**riok2, Serine/threonine-protein kinase RIO2, Danio rerio**

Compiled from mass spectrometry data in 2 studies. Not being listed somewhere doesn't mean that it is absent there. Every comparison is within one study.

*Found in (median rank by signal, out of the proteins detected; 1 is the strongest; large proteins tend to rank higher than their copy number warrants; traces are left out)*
• PAC2 cells  #3400 of 6400 (1 study)
• larval trunk  #3500 of 6800 (1 study)

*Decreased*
• zebrafish PAC2 embryonic cell line cultured cells; day 28 (late stationary phase) vs day 4 (early exponential phase): 2-fold (n=3)
• zebrafish PAC2 embryonic cell line cultured cells; day 18 (early stationary phase) vs day 7 (mid-exponential phase): 1.9-fold (n=3)